## Glucosamine-6-phosphate deaminase 2 (GNPDA2) in Bos taurus [Q17QL1]

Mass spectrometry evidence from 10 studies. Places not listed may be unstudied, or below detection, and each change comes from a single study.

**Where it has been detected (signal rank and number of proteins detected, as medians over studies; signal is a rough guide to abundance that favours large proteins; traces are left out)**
- endometrial epithelial cells; rank 500 of 1700 (1 study)
- submandibular gland; rank 800 of 3100 (1 study)
- oocytes; rank 420 of 840 (1 study)
- embryo; rank 710 of 1700 (1 study)
- anterior pituitary; rank 1300 of 3800 (1 study)
- granulosa cells; rank 1600 of 4100 (1 study)
- myoblasts; rank 1800 of 4800 (1 study)
- arcuate nucleus; rank 1900 of 4300 (1 study)
- testis; rank 2200 of 4400 (1 study)
- kidney; rank 2700 of 5200 (1 study)